# Protein content of rohu (Labeo rohita) kidney after Edwardsiella tarda infection (rows 1–331 of 662)

Kidney tissue was analysed by shotgun proteomics from rohu, an Indian major carp, infected with Edwardsiella tarda. This Gram-negative bacterium causes edwardsiellosis, a septicaemic disease of farmed fish. The fish kidney is both an excretory organ and a main site of blood-cell formation and immune responses, so it is a key target during systemic infection.

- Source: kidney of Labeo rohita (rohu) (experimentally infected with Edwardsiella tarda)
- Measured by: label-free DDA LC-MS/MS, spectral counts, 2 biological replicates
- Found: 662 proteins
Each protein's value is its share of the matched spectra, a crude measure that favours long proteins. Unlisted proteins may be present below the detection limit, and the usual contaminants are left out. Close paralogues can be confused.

| rank | symbol | protein name | amount (%) | found in |
| --- | --- | --- | --- | --- |
| 1 | ROHU_018803 | Collagen alpha-3(VI) chain-like protein | 2.8 | 2/2 |
| 2 | ROHU_013512 | Cytoplasmic 1 | 1.7 | 2/2 |
| 3 | ROHU_035218 | Sodium/potassium-transporting ATPase subunit alpha-1 | 1.6 | 2/2 |
| 4 | ROHU_030169 | Keratin 8 | 1.2 | 2/2 |
| 5 | ROHU_030167 | Type I cytoskeletal 18-like protein | 1.2 | 2/2 |
| 6 | ROHU_033890 | Hemoglobin subunit beta-like protein | 1.2 | 2/2 |
| 7 | ROHU_007239 | Myosin-9 isoform X1 | 1.2 | 2/2 |
| 8 | ROHU_017979 | Histone H2B | 1.1 | 2/2 |
| 9 | ROHU_016522 | ATP synthase subunit beta | 1.1 | 2/2 |
| 10 | ROHU_015601 | Myosin-11-like isoform X1 | 1.1 | 2/2 |
| 11 | ROHU_004846 | ATP synthase subunit alpha | 1 | 2/2 |
| 12 | ROHU_034865 | Filamin-B isoform X1 | 0.96 | 2/2 |
| 13 | ROHU_029382 | Spectrin alpha non-erythrocytic 1 isoform X4 | 0.93 | 2/2 |
| 14 | ROHU_015029 | Phosphorylase b kinase regulatory subunit | 0.91 | 2/2 |
| 15 | TDO2 | Tryptophan 2,3-dioxygenase | 0.86 | 2/2 |
| 16 | ROHU_017595 | Hemoglobin subunit alpha-like protein | 0.81 | 2/2 |
| 17 | ROHU_036314 | Tubulin beta chain | 0.8 | 2/2 |
| 18 | ROHU_022924 | Elongation factor 2 | 0.74 | 2/2 |
| 19 | ROHU_005002 | Cadherin-17-like protein | 0.73 | 2/2 |
| 20 | ROHU_023052 | Low-density lipo receptor-related 2 | 0.71 | 2/2 |
| 21 | ROHU_012175 | Clathrin heavy chain | 0.7 | 2/2 |
| 22 | ROHU_018088 | Fibronectin | 0.69 | 2/2 |
| 23 | ROHU_009333 | Fibrillin-1 | 0.68 | 2/2 |
| 24 | ROHU_021252 | Complement C3-like isoform X2 | 0.68 | 2/2 |
| 25 | ROHU_035315 | Alpha-actinin-2 isoform X2 | 0.6 | 2/2 |
| 26 | ROHU_034687 | Heat shock cognate 71 kDa protein | 0.59 | 2/2 |
| 27 | ROHU_031151 | Tubulin alpha-1C chain | 0.55 | 2/2 |
| 28 | ROHU_020697 | Collagen alpha-2(I) chain-like protein | 0.54 | 2/2 |
| 29 | ROHU_029658 | Fibrinogen gamma chain-like protein | 0.54 | 2/2 |
| 30 | ROHU_013687 | Elongation factor 1-alpha | 0.52 | 2/2 |
| 31 | ROHU_029862 | Basement membrane-specific heparan sulfate proteoglycan core-like protein | 0.51 | 2/2 |
| 32 | ROHU_022117 | Vitelline membrane outer layer 1-like protein | 0.49 | 2/2 |
| 33 | ROHU_013306 | Type I cytoskeletal 19-like protein | 0.47 | 2/2 |
| 34 | ROHU_034124 | Talin-2 isoform X1 | 0.46 | 2/2 |
| 35 | ROHU_021421 | ADP/ATP translocase | 0.46 | 2/2 |
| 36 | ROHU_021199 | Transferrin variant C | 0.43 | 2/2 |
| 37 | ROHU_033871 | Aconitate hydratase, mitochondrial | 0.42 | 2/2 |
| 38 | ROHU_027317 | EMILIN-1-like protein | 0.41 | 2/2 |
| 39 | ROHU_005773 | Collagen alpha-1(I) chain-like protein | 0.4 | 2/2 |
| 40 | ROHU_007021 | Lamin-B2 | 0.39 | 2/2 |
| 41 | ROHU_026910 | Plastin-2 | 0.37 | 2/2 |
| 42 | ROHU_016345 | Enoyl-CoA hydratase | 0.36 | 2/2 |
| 43 | ROHU_012655 | Alpha cardiac | 0.35 | 2/2 |
| 44 | ROHU_017593 | Hemoglobin subunit alpha-like protein | 0.35 | 2/2 |
| 45 | ROHU_011109 | Fructose-bisphosphate aldolase | 0.35 | 2/2 |
| 46 | ROHU_031438 | Nidogen-1 | 0.34 | 2/2 |
| 47 | ROHU_012167 | EH domain-containing 1-like protein | 0.34 | 2/2 |
| 48 | ROHU_035634 | Type I cytoskeletal 13-like protein | 0.32 | 2/2 |
| 49 | ROHU_019959 | Malate dehydrogenase | 0.32 | 2/2 |
| 50 | ROHU_005396 | Formimidoyltetrahydrofolate cyclodeaminase | 0.32 | 2/2 |
| 51 | ROHU_022198 | Annexin | 0.32 | 2/2 |
| 52 | ROHU_035255 | Collagen alpha-6(VI) chain-like protein | 0.31 | 2/2 |
| 53 | ROHU_016122 | Myosin regulatory light polypeptide 9 | 0.31 | 2/2 |
| 54 | ROHU_006959 | isocitrate dehydrogenase (NADP(+)) | 0.31 | 2/2 |
| 55 | ROHU_033403 | NDRG1-like isoform X1 | 0.31 | 2/2 |
| 56 | ROHU_020409 | Proton-translocating NAD(P)(+) transhydrogenase | 0.3 | 2/2 |
| 57 | ROHU_034846 | Laminin subunit beta-2-like isoform X1 | 0.3 | 2/2 |
| 58 | ROHU_035031 | Microtubule-associated protein RP/EB family member 1 | 0.29 | 2/2 |
| 59 | ROHU_011715 | Type I cytoskeletal 18-like protein | 0.28 | 2/2 |
| 60 | ROHU_026243 | Glutathione transferase | 0.28 | 2/2 |
| 61 | ROHU_020705 | 26S proteasome complex subunit SEM1 | 0.28 | 2/2 |
| 62 | ROHU_008094 | Protein disulfide-isomerase | 0.27 | 2/2 |
| 63 | ROHU_033086 | Cytotoxin 7-like protein | 0.27 | 2/2 |
| 64 | ROHU_026585 | Decorin | 0.27 | 2/2 |
| 65 | ROHU_010880 | Glyceraldehyde-3-phosphate dehydrogenase (phosphorylating) | 0.27 | 2/2 |
| 66 | ROHU_035331 | Alanine--glyoxylate aminotransferase mitochondrial | 0.26 | 2/2 |
| 67 | ROHU_008766 | Endoplasmin | 0.26 | 2/2 |
| 68 | ROHU_016959 | 60S ribosomal protein L6 | 0.26 | 2/2 |
| 69 | NKEF | Peroxiredoxin-2 | 0.26 | 2/2 |
| 70 | ROHU_021753 | Histone H4 | 0.25 | 2/2 |
| 71 | ROHU_029234 | Anion exchange protein | 0.25 | 2/2 |
| 72 | ROHU_010210 | Multifunctional fusion protein | 0.24 | 2/2 |
| 73 | ROHU_020580 | Lysozyme C-like protein | 0.24 | 2/2 |
| 74 | ROHU_022542 | Catalase | 0.24 | 2/2 |
| 75 | ROHU_019123 | Epiplakin-like protein | 0.24 | 2/2 |
| 76 | ROHU_013490 | Fructose-bisphosphate aldolase | 0.24 | 2/2 |
| 77 | ROHU_031283 | Glutamate dehydrogenase (NAD(P)(+)) | 0.23 | 2/2 |
| 78 | ROHU_016346 | Trifunctional enzyme subunit mitochondrial | 0.23 | 2/2 |
| 79 | ROHU_000856 | Voltage-dependent anion-selective channel protein 2 | 0.23 | 2/2 |
| 80 | ROHU_015528 | NADH-ubiquinone oxidoreductase 75 kDa subunit, mitochondrial | 0.23 | 2/2 |
| 81 | ROHU_005869 | Nucleolin-like isoform X5 | 0.23 | 2/2 |
| 82 | ROHU_007238 | Myosin-9 isoform X1 | 0.23 | 2/2 |
| 83 | ROHU_026593 | Solute carrier family 25 member 3 | 0.22 | 2/2 |
| 84 | ROHU_012195 | Dolichyl-diphosphooligosaccharide--protein glycosyltransferase subunit 1 | 0.22 | 2/2 |
| 85 | ROHU_022146 | Junction plakoglobin | 0.22 | 2/2 |
| 86 | ROHU_019468 | Triosephosphate isomerase | 0.22 | 2/2 |
| 87 | ROHU_000270 | Basement membrane-specific heparan sulfate proteoglycan core-like protein | 0.22 | 2/2 |
| 88 | ROHU_012602 | Flotillin | 0.22 | 2/2 |
| 89 | ROHU_025690 | Type II cytoskeletal 8-like protein | 0.21 | 2/2 |
| 90 | ROHU_018650 | Amine oxidase | 0.21 | 2/2 |
| 91 | ROHU_011471 | Vinculin | 0.21 | 2/2 |
| 92 | ROHU_019143 | Tropomyosin alpha-3 chain isoform X6 | 0.21 | 2/2 |
| 93 | ROHU_022067 | ADP-ribosylation factor | 0.21 | 2/2 |
| 94 | ROHU_022672 | Endoplasmic reticulum chaperone BIP | 0.21 | 2/2 |
| 95 | ROHU_008501 | Moesin-like isoform X1 | 0.21 | 2/2 |
| 96 | ROHU_009580 | Vitelline membrane outer layer 1-like protein | 0.21 | 2/2 |
| 97 | ROHU_036819 | Eosinophil peroxidase-like isoform X1 | 0.21 | 2/2 |
| 98 | ROHU_029897 | Myosin light polypeptide 6 isoform X1 | 0.2 | 2/2 |
| 99 | ROHU_030833 | 14 kDa apolipo | 0.2 | 2/2 |
| 100 | ROHU_034849 | Transketolase | 0.2 | 2/2 |
| 101 | ROHU_002635 | Disulfide-isomerase isoform X2 | 0.2 | 2/2 |
| 102 | ROHU_026356 | Aspartate aminotransferase | 0.19 | 2/2 |
| 103 | ROHU_009367 | GTP-binding nuclear protein Ran | 0.19 | 2/2 |
| 104 | ROHU_007598 | Acetyl-mitochondrial | 0.19 | 2/2 |
| 105 | ROHU_005498 | Glutamine gamma-glutamyltransferase | 0.19 | 2/2 |
| 106 | ROHU_037084 | Plectin isoform X1 | 0.19 | 2/2 |
| 107 | ROHU_019077 | Epsilon-trimethyllysine 2-oxoglutarate dioxygenase | 0.19 | 2/2 |
| 108 | ROHU_024301 | Annexin | 0.19 | 2/2 |
| 109 | ROHU_028871 | Cytochrome b-c1 complex subunit mitochondrial-like protein | 0.19 | 2/2 |
| 110 | ROHU_017410 | Glucose-6-phosphate 1-dehydrogenase | 0.19 | 2/2 |
| 111 | ROHU_013008 | Small ribosomal subunit protein RACK1 | 0.18 | 2/2 |
| 112 | ROHU_033238 | Carbonic anhydrase | 0.18 | 2/2 |
| 113 | ROHU_036310 | Tubulin beta-4B chain | 0.18 | 2/2 |
| 114 | ROHU_022040 | Coactosin | 0.18 | 2/2 |
| 115 | ROHU_021949 | Annexin | 0.18 | 2/2 |
| 116 | ROHU_012134 | CCT-theta | 0.18 | 2/2 |
| 117 | ROHU_019286 | Desmoplakin-like protein | 0.18 | 2/2 |
| 118 | ROHU_035196 | 60S ribosomal protein L3 | 0.18 | 2/2 |
| 119 | ROHU_035635 | Type I cytoskeletal 13-like protein | 0.18 | 2/2 |
| 120 | ROHU_026652 | TNase-like domain-containing protein | 0.18 | 2/2 |
| 121 | ROHU_017974 | Histone H2A | 0.18 | 2/2 |
| 122 | ROHU_014295 | DNA-(apurinic or apyrimidinic site) lyase | 0.17 | 2/2 |
| 123 | ROHU_027035 | alanine transaminase | 0.17 | 2/2 |
| 124 | ROHU_011376 | Nidogen-2 isoform X1 | 0.17 | 2/2 |
| 125 | ROHU_018501 | Glutathione transferase | 0.17 | 2/2 |
| 126 | ROHU_028143 | Dihydrolipoyl dehydrogenase | 0.17 | 2/2 |
| 127 | ROHU_029118 | Na(+) H(+) exchange regulatory cofactor NHE-RF3 | 0.17 | 2/2 |
| 128 | ROHU_031268 | Calmodulin | 0.17 | 2/2 |
| 129 | ROHU_020548 | Peroxiredoxin-5 | 0.17 | 2/2 |
| 130 | ROHU_015430 | AP-2 complex subunit alpha-2-like isoform X5 | 0.17 | 2/2 |
| 131 | ROHU_020910 | Phosphoenolpyruvate carboxykinase (GTP) | 0.16 | 2/2 |
| 132 | ROHU_021882 | Cytochrome b-c1 complex subunit mitochondrial | 0.16 | 2/2 |
| 133 | ROHU_022977 | Biglycan | 0.16 | 2/2 |
| 134 | ROHU_026584 | Lumican | 0.16 | 2/2 |
| 135 | ROHU_029797 | D-beta-hydroxybutyrate mitochondrial-like protein | 0.16 | 2/2 |
| 136 | ROHU_033206 | 40S ribosomal protein S8 | 0.16 | 2/2 |
| 137 | ROHU_012142 | FRAS1-related extracellular matrix 2-like protein | 0.16 | 2/2 |
| 138 | ROHU_014574 | Desmoplakin-like isoform X1 | 0.16 | 2/2 |
| 139 | ROHU_024690 | Oxoglutarate dehydrogenase (succinyl-transferring) | 0.16 | 2/2 |
| 140 | ROHU_032787 | Lysyl oxidase-like protein | 0.16 | 2/2 |
| 141 | ROHU_036962 | 60S ribosomal L4 | 0.16 | 2/2 |
| 142 | ROHU_016824 | Lamin-A-like protein | 0.16 | 2/2 |
| 143 | ROHU_026284 | Kelch-like protein 12 | 0.15 | 2/2 |
| 144 | ROHU_026592 | L-lactate dehydrogenase | 0.15 | 2/2 |
| 145 | ROHU_033511 | Peptidyl-prolyl cis-trans isomerase | 0.15 | 2/2 |
| 146 | ROHU_022925 | Transitional endoplasmic reticulum ATPase | 0.15 | 2/2 |
| 147 | ROHU_012955 | High mobility group B2-like protein | 0.15 | 2/2 |
| 148 | ROHU_033085 | Glutamine gamma-glutamyltransferase | 0.15 | 2/2 |
| 149 | ROHU_002425 | Metalloreductase STEAP4 | 0.15 | 2/2 |
| 150 | ROHU_018661 | ATP synthase subunit O, mitochondrial | 0.15 | 2/2 |
| 151 | ROHU_031881 | 2-phospho-D-glycerate hydro-lyase | 0.15 | 2/2 |
| 152 | ROHU_036796 | Segment polarity dishevelled-like protein | 0.15 | 2/2 |
| 153 | ROHU_033203 | Geranylgeranyl transferase type II subunit beta | 0.15 | 2/2 |
| 154 | ROHU_026445 | Cathepsin D | 0.15 | 2/2 |
| 155 | ROHU_020365 | Rab GDP dissociation inhibitor | 0.15 | 2/2 |
| 156 | ROHU_024174 | RNA helicase | 0.15 | 2/2 |
| 157 | ROHU_020031 | ATP synthase subunit d, mitochondrial | 0.15 | 2/2 |
| 158 | ROHU_006021 | ES1 mitochondrial-like protein | 0.15 | 2/2 |
| 159 | ROHU_024275 | Hydroxysteroid dehydrogenase 2 | 0.15 | 2/2 |
| 160 | ROHU_006005 | 75 kDa glucose-regulated protein | 0.15 | 2/2 |
| 161 | ROHU_018757 | isocitrate dehydrogenase (NADP(+)) | 0.15 | 2/2 |
| 162 | ROHU_021908 | Epithelial cell adhesion molecule-like protein | 0.14 | 2/2 |
| 163 | ROHU_034736 | Plakophilin-3-like isoform X1 | 0.14 | 2/2 |
| 164 | ROHU_013309 | Type I cytoskeletal 19-like protein | 0.14 | 2/2 |
| 165 | ROHU_012996 | Pyruvate dehydrogenase E1 component subunit beta | 0.14 | 2/2 |
| 166 | AK3 | GTP:AMP phosphotransferase AK3, mitochondrial | 0.14 | 2/2 |
| 167 | ROHU_016499 | Pyruvate dehydrogenase E1 component subunit alpha | 0.14 | 2/2 |
| 168 | ROHU_011248 | Actin-related 2 | 0.14 | 2/2 |
| 169 | ROHU_018499 | ATP synthase subunit b | 0.13 | 2/2 |
| 170 | ROHU_006802 | 2-iminobutanoate/2-iminopropanoate deaminase | 0.13 | 2/2 |
| 171 | ROHU_014940 | phosphopyruvate hydratase | 0.13 | 2/2 |
| 172 | ROHU_034111 | Podocin | 0.13 | 2/2 |
| 173 | ROHU_036293 | 60 kDa heat shock protein, mitochondrial | 0.13 | 2/2 |
| 174 | ROHU_028014 | Alcohol dehydrogenase 1-like protein | 0.13 | 2/2 |
| 175 | ROHU_014964 | Actin-related 3B | 0.13 | 2/2 |
| 176 | ROHU_036037 | Coatomer subunit alpha | 0.13 | 2/2 |
| 177 | ROHU_034927 | Coronin | 0.13 | 2/2 |
| 178 | ROHU_009007 | Succinate dehydrogenase [ubiquinone] flavoprotein subunit, mitochondrial | 0.13 | 2/2 |
| 179 | ROHU_011942 | Leukocyte cell-derived chemotaxin-2-like protein | 0.13 | 2/2 |
| 180 | ROHU_011763 | Actin-depolymerizing factor | 0.13 | 2/2 |
| 181 | SUCLA2 | Succinate--CoA ligase | 0.13 | 2/2 |
| 182 | ROHU_014466 | Transforming growth factor-beta-induced protein ig-h3 | 0.13 | 2/2 |
| 183 | ROHU_007000 | Calreticulin-like protein | 0.13 | 2/2 |
| 184 | ROHU_012048 | Enoyl-CoA hydratase | 0.13 | 2/2 |
| 185 | ROHU_030328 | 40S ribosomal S16 | 0.12 | 2/2 |
| 186 | ROHU_020909 | Proteasome activator complex subunit 1 | 0.12 | 2/2 |
| 187 | ROHU_018954 | GST class-pi | 0.12 | 2/2 |
| 188 | ROHU_031882 | Profilin | 0.12 | 2/2 |
| 189 | ROHU_004517 | Collagen alpha-5(IV) chain-like isoform X2 | 0.12 | 2/2 |
| 190 | ROHU_020332 | Anoctamin | 0.12 | 2/2 |
| 191 | ROHU_013530 | Transmembrane protein 147 | 0.12 | 2/2 |
| 192 | ROHU_008913 | Collagen alpha-1(XII) chain-like isoform X1 | 0.12 | 1/2 |
| 193 | ROHU_034196 | Clathrin heavy chain | 0.12 | 2/2 |
| 194 | ROHU_024283 | Alpha-1-microglobulin | 0.12 | 2/2 |
| 195 | ROHU_020110 | Putative aminopeptidase NPEPL1 | 0.12 | 2/2 |
| 196 | ROHU_013593 | Annexin | 0.12 | 2/2 |
| 197 | ROHU_022571 | MICOS complex subunit MIC60 | 0.12 | 2/2 |
| 198 | ROHU_004181 | Flotillin | 0.12 | 2/2 |
| 199 | ROHU_033250 | 60S ribosomal L7 | 0.12 | 2/2 |
| 200 | ROHU_030170 | Intermediate filament ON3-like isoform X2 | 0.12 | 2/2 |
| 201 | ROHU_013463 | Myosin-2 heavy chain-like protein | 0.12 | 2/2 |
| 202 | ROHU_017455 | Ubiquitin-conjugating enzyme E2 L3 | 0.12 | 2/2 |
| 203 | ROHU_006100 | Ceruloplasmin | 0.12 | 2/2 |
| 204 | ROHU_015040 | Guanine nucleotide-binding G(I) subunit alpha-2-like protein | 0.12 | 2/2 |
| 205 | ROHU_013824 | Cytochrome c oxidase subunit | 0.12 | 2/2 |
| 206 | ROHU_020734 | Programmed cell death 6-interacting-like isoform X2 | 0.12 | 2/2 |
| 207 | ROHU_026833 | Serine threonine-phosphatase 2A 65 kDa regulatory subunit A beta isoform | 0.12 | 2/2 |
| 208 | ROHU_020723 | Acidic leucine-rich nuclear phospho 32 family member E isoform X1 | 0.12 | 2/2 |
| 209 | ROHU_003787 | Elongation factor Tu | 0.12 | 2/2 |
| 210 | ROHU_020255 | Ubiquitin-conjugating enzyme E2 N | 0.12 | 2/2 |
| 211 | ROHU_015637 | 60S ribosomal L18 | 0.12 | 2/2 |
| 212 | ROHU_011831 | 14-3-3 epsilon | 0.12 | 2/2 |
| 213 | ROHU_013195 | Thioredoxin-dependent peroxide reductase, mitochondrial | 0.11 | 2/2 |
| 214 | ROHU_011682 | Omega-amidase NIT2 | 0.11 | 2/2 |
| 215 | ROHU_009339 | Lamin-B1 | 0.11 | 2/2 |
| 216 | ROHU_008057 | Serine--pyruvate aminotransferase | 0.11 | 2/2 |
| 217 | ROHU_017529 | D-amino-acid oxidase | 0.11 | 2/2 |
| 218 | ROHU_036648 | Calnexin isoform X1 | 0.11 | 2/2 |
| 219 | ROHU_030825 | 14-3-3 beta alpha-A-like protein | 0.11 | 2/2 |
| 220 | ROHU_013043 | ATP synthase subunit gamma | 0.11 | 2/2 |
| 221 | ROHU_027140 | 40S ribosomal protein S18 | 0.11 | 2/2 |
| 222 | ROHU_030254 | Integrin beta | 0.11 | 2/2 |
| 223 | ROHU_029253 | Major vault protein | 0.11 | 2/2 |
| 224 | ROHU_016691 | 60S ribosomal protein L13 | 0.11 | 2/2 |
| 225 | ApoA1 | Apolipoprotein A1 | 0.11 | 2/2 |
| 226 | ROHU_018748 | Methyltransferase | 0.11 | 2/2 |
| 227 | ROHU_022475 | Dual-specificity kinase | 0.11 | 2/2 |
| 228 | ROHU_035706 | von Willebrand factor A domain-containing 7-like protein | 0.11 | 2/2 |
| 229 | ROHU_023845 | NADH-cytochrome b5 reductase 2 | 0.11 | 2/2 |
| 230 | ROHU_027247 | Protein disulfide-isomerase A6 | 0.11 | 2/2 |
| 231 | ROHU_027034 | Vacuolar sorting-associated 35 | 0.11 | 2/2 |
| 232 | ROHU_027523 | Proton-translocating NAD(P)(+) transhydrogenase | 0.11 | 2/2 |
| 233 | ROHU_026967 | Complex I-30kD | 0.11 | 2/2 |
| 234 | COX2 | Cytochrome c oxidase subunit 2 | 0.11 | 2/2 |
| 235 | ROHU_015748 | 60S ribosomal protein L27 | 0.11 | 2/2 |
| 236 | ROHU_034226 | 14-3-3 gamma-B | 0.11 | 2/2 |
| 237 | ROHU_006113 | N-acyl-L-amino-acid amidohydrolase | 0.1 | 2/2 |
| 238 | ROHU_005327 | 60S acidic ribosomal protein P0 | 0.1 | 2/2 |
| 239 | ROHU_029254 | Prohibitin | 0.1 | 2/2 |
| 240 | ROHU_015251 | Bifunctional epoxide hydrolase 2 | 0.1 | 2/2 |
| 241 | ROHU_035313 | Annexin | 0.1 | 2/2 |
| 242 | ROHU_033513 | Sorting nexin-1-like protein | 0.1 | 2/2 |
| 243 | ROHU_018357 | Apoptosis-inducing factor mitochondrial-like isoform X1 | 0.1 | 2/2 |
| 244 | ROHU_008172 | Glutathione S-transferase A-like protein | 0.1 | 2/2 |
| 245 | ROHU_018085 | Tubulin alpha chain | 0.098 | 2/2 |
| 246 | ROHU_014211 | T-complex protein 1 subunit eta | 0.098 | 2/2 |
| 247 | ROHU_036905 | Cullin-associated NEDD8-dissociated 1 | 0.098 | 2/2 |
| 248 | ROHU_029124 | Collagen alpha-1(IV) chain | 0.098 | 2/2 |
| 249 | ROHU_024297 | Type I cytoskeletal 18-like protein | 0.098 | 2/2 |
| 250 | ROHU_028618 | Fructose-bisphosphate aldolase | 0.098 | 2/2 |
| 251 | ROHU_020975 | 3-hydroxyacyl-dehydrogenase type-2 | 0.098 | 2/2 |
| 252 | ROHU_010417 | Methylglutaconyl-mitochondrial | 0.098 | 2/2 |
| 253 | ROHU_037110 | Proteasome subunit alpha type | 0.098 | 2/2 |
| 254 | ROHU_015016 | Myosin regulatory light polypeptide 9 | 0.098 | 2/2 |
| 255 | ROHU_024805 | Tripeptidyl-peptidase 1-like protein | 0.098 | 2/2 |
| 256 | ROHU_034608 | Histone H1 | 0.098 | 2/2 |
| 257 | ROHU_005243 | Ubiquinol-cytochrome c reductase core II | 0.097 | 1/2 |
| 258 | ROHU_013217 | Collagen alpha-1(VII) chain | 0.097 | 1/2 |
| 259 | ROHU_013313 | Type I cytoskeletal 50 kDa-like protein | 0.095 | 2/2 |
| 260 | ROHU_006831 | WD repeat-containing 1 | 0.095 | 2/2 |
| 261 | ROHU_023479 | Prolargin-like protein | 0.095 | 2/2 |
| 262 | RPS3A | 40S ribosomal protein S3a | 0.095 | 2/2 |
| 263 | ROHU_011259 | Malate dehydrogenase | 0.095 | 2/2 |
| 264 | ROHU_029126 | Collagen alpha-2(IV) chain-like protein | 0.095 | 2/2 |
| 265 | ROHU_028929 | Complement C3-like protein | 0.095 | 2/2 |
| 266 | ROHU_033909 | Thymic CPV3-like protein | 0.095 | 2/2 |
| 267 | ROHU_020114 | Tubulin beta chain | 0.095 | 2/2 |
| 268 | ROHU_028797 | Sodium potassium-transporting ATPase subunit alpha-1-like protein | 0.095 | 2/2 |
| 269 | ROHU_011266 | Cytochrome P450 2U1 | 0.095 | 2/2 |
| 270 | Wap | Warm-temperature acclimation related 65 kDa protein | 0.093 | 2/2 |
| 271 | ROHU_026056 | C4a anaphylatoxin | 0.092 | 2/2 |
| 272 | ROHU_034614 | Histone H3 | 0.092 | 2/2 |
| 273 | ROHU_030687 | 60S ribosomal protein L7a | 0.092 | 2/2 |
| 274 | ROHU_015517 | Sorcin-like isoform X1 | 0.092 | 2/2 |
| 275 | hmgb1 | High mobility group box 1 | 0.092 | 2/2 |
| 276 | ROHU_019798 | Hexokinase | 0.092 | 2/2 |
| 277 | ROHU_008511 | Core histone macro-isoform X4 | 0.092 | 2/2 |
| 278 | ROHU_035955 | Heat shock HSP 90-alpha | 0.089 | 2/2 |
| 279 | ROHU_016476 | AP complex subunit beta | 0.089 | 2/2 |
| 280 | ROHU_008388 | 60S ribosomal protein L27a | 0.089 | 2/2 |
| 281 | ROHU_029453 | Peptidylprolyl isomerase | 0.089 | 2/2 |
| 282 | ROHU_030709 | Disabled-like protein | 0.089 | 2/2 |
| 283 | ROHU_030200 | Peptidylprolyl isomerase | 0.089 | 2/2 |
| 284 | ROHU_025344 | Catenin delta-1-like isoform X1 | 0.089 | 2/2 |
| 285 | ROHU_014811 | CCT-beta | 0.089 | 2/2 |
| 286 | ROHU_022966 | Mimecan | 0.089 | 2/2 |
| 287 | ROHU_015770 | Cytochrome c oxidase subunit | 0.089 | 2/2 |
| 288 | ROHU_035655 | Pecanex-like protein | 0.089 | 2/2 |
| 289 | ROHU_016329 | Collagen alpha-1(XII) chain-like protein | 0.088 | 1/2 |
| 290 | ROHU_006141 | FRAS1-related extracellular matrix 3 | 0.088 | 1/2 |
| 291 | ROHU_011969 | [Heparan sulfate]-glucosamine N-sulfotransferase | 0.086 | 2/2 |
| 292 | ROHU_025925 | Interferon-induced 44-like protein | 0.086 | 2/2 |
| 293 | ROHU_031800 | glutathione transferase | 0.086 | 2/2 |
| 294 | ROHU_020112 | Cathepsin X | 0.086 | 2/2 |
| 295 | ROHU_019903 | Calcium uniporter protein | 0.086 | 2/2 |
| 296 | ROHU_016947 | Voltage-dependent anion-selective channel protein 3 | 0.086 | 2/2 |
| 297 | ROHU_034153 | Sorbitol dehydrogenase-like protein | 0.086 | 2/2 |
| 298 | ROHU_026354 | Purine nucleoside phosphorylase | 0.086 | 2/2 |
| 299 | ROHU_030698 | 60S ribosomal protein L12 | 0.086 | 2/2 |
| 300 | ROHU_020399 | 60S ribosomal protein L17 | 0.086 | 2/2 |
| 301 | ROHU_029715 | Retinol-binding 4-A-like protein | 0.086 | 2/2 |
| 302 | ROHU_022968 | 60S ribosomal l10 | 0.086 | 2/2 |
| 303 | ROHU_016827 | T-complex protein 1 subunit gamma | 0.086 | 2/2 |
| 304 | ROHU_020427 | Complement component C7 | 0.086 | 2/2 |
| 305 | ROHU_030053 | Methylmalonate-semialdehyde dehydrogenase [acylating] mitochondrial | 0.086 | 2/2 |
| 306 | ROHU_033636 | L-2-hydroxyglutarate mitochondrial | 0.086 | 2/2 |
| 307 | ROHU_028433 | Actin-depolymerizing factor | 0.083 | 2/2 |
| 308 | ROHU_019618 | Kelch 9 isoform X2 | 0.083 | 2/2 |
| 309 | ROHU_005263 | HEAT repeat-containing protein 1 | 0.083 | 2/2 |
| 310 | ROHU_023373 | Glycine dehydrogenase (aminomethyl-transferring) | 0.083 | 2/2 |
| 311 | ROHU_021418 | Long-chain-fatty-acid--CoA ligase | 0.083 | 2/2 |
| 312 | ROHU_033388 | Citrate synthase | 0.083 | 2/2 |
| 313 | ROHU_022866 | Spectrin beta chain | 0.083 | 2/2 |
| 314 | ROHU_024723 | 40S ribosomal X isoform-like protein | 0.083 | 2/2 |
| 315 | ROHU_012670 | 60S ribosomal protein L23 | 0.081 | 2/2 |
| 316 | ROHU_030830 | 40S ribosomal protein S19 | 0.081 | 2/2 |
| 317 | ROHU_003826 | Twinfilin-1 | 0.081 | 2/2 |
| 318 | ROHU_036641 | Tubulin alpha chain | 0.081 | 2/2 |
| 319 | ROHU_005958 | Collagen alpha-1(I) chain-like protein | 0.077 | 2/2 |
| 320 | ROHU_009309 | 60S acidic ribosomal protein P2 | 0.077 | 2/2 |
| 321 | ROHU_020791 | 60S ribosomal protein L14 | 0.077 | 2/2 |
| 322 | ROHU_029285 | Ether-a-go-go-related gene potassium channel 1 | 0.077 | 2/2 |
| 323 | ROHU_029969 | non-specific serine/threonine protein kinase | 0.077 | 2/2 |
| 324 | ROHU_034956 | small monomeric GTPase | 0.077 | 2/2 |
| 325 | ROHU_012826 | Creatine kinase S-type, mitochondrial | 0.077 | 2/2 |
| 326 | ROHU_013390 | Complement C3-like protein | 0.077 | 2/2 |
| 327 | ROHU_029030 | Transgelin | 0.077 | 2/2 |
| 328 | ROHU_009895 | Ras-related Rab-7a-like protein | 0.077 | 2/2 |
| 329 | ROHU_035151 | 40S ribosomal protein S7 | 0.077 | 2/2 |
| 330 | ROHU_004530 | Aspartate aminotransferase | 0.077 | 2/2 |
| 331 | ROHU_019119 | 15-hydroxyprostaglandin dehydrogenase | 0.077 | 2/2 |

The top of the list is dominated by collagen VI, actin, Na/K-ATPase and keratins 8 and 18, typical of kidney tubule epithelium and its surrounding matrix. Plasma proteins, including complement C3, fibrinogen gamma chain and transferrin, rank prominently together with hemoglobin, reflecting blood within the tissue. Muscle proteins such as alpha-actinin-2 and cardiac alpha actin point to some adjacent muscle in the dissection.